## Equus caballus ILF3 – Interleukin enhancer binding factor 3

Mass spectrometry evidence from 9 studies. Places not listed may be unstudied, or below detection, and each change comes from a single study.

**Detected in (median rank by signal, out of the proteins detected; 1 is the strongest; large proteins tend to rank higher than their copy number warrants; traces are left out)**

* endometrium	no. 160 of 2000 (1 study)
* myofibroblasts	no. 440 of 3200 (1 study)
* articular cartilage	no. 430 of 3000 (1 study)
* common digital extensor tendon	no. 620 of 3800 (1 study)
* superficial digital flexor tendon	no. 690 of 4600 (1 study)
* deep digital flexor tendon	no. 670 of 3900 (1 study)
* left atrium	no. 760 of 3100 (3 studies, 310 to 1300)
* yolk sac fluid	no. 360 of 660 (1 study)
* right atrium	no. 960 of 3900 (2 studies, 830 to 1100)
* dental pulp	no. 490 of 880 (1 study)
* left ventricle	no. 1000 of 3600 (2 studies, 800 to 1300)
* right ventricle	no. 1200 of 4600 (1 study)